Rassf LD40758p in Drosophila melanogaster

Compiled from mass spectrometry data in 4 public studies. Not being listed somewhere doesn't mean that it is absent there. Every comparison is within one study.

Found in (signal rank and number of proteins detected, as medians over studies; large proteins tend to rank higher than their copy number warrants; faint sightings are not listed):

• S2R+ cells: no. 2500 of 4200 (1 study)
• testis: no. 3000 of 5700 (1 study)
• prepupa: no. 3900 of 6900 (1 study)

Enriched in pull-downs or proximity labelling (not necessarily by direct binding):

• MIM-Emerald pull-down vs yw control pull-down — anti-GFP pull-downs from salivary glands of third instar Drosophila melanogaster larvae — 4.6× (n=4)